Rattus norvegicus Ddx56 – Probable ATP-dependent RNA helicase DDX56

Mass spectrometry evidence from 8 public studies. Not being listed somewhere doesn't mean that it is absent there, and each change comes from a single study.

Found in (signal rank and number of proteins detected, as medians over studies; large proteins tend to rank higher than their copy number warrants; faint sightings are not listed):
* R28 cells — #770 of 4200 (1 study)
* heart primordium — #1900 of 7200 (1 study)
* INS-1 cells — #2000 of 5000 (1 study)
* primitive heart tube — #2600 of 7100 (1 study)
* RCS cells — #1900 of 3400 (1 study)
* bone marrow mesenchymal stromal cells — #3500 of 7300 (1 study)
* INS-1E cells — #5700 of 10000 (1 study)

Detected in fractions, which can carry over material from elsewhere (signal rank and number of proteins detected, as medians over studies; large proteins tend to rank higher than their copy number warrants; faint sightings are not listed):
* INS-1E cells, nucleus — #1500 of 9300 (1 study)

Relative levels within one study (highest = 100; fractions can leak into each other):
* fractions of INS-1E cells: nucleus 100, membranes 10, whole 8, cytoplasm 2

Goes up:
* Tbx18 transduction vs GFP transduction — neonatal rat ventricular myocytes in culture — 1.3× (n=5)
* Torin1 vs untreated, wild type — rat RCS chondrosarcoma cells — 1.6× (n=4)

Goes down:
* thapsigargin 200 nM (16 h) vs untreated — rat INS-1E insulinoma cells — 1.4× (n=2)
* thapsigargin 200 nM (24 h) vs untreated — rat INS-1E insulinoma cells — 1.3× (n=2)

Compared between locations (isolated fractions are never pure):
* cytoplasm vs total lysate — Rattus norvegicus INS-1E cells — 6× lower (n=3)
* nucleus vs total lysate — Rattus norvegicus INS-1E cells — 11× higher (n=3)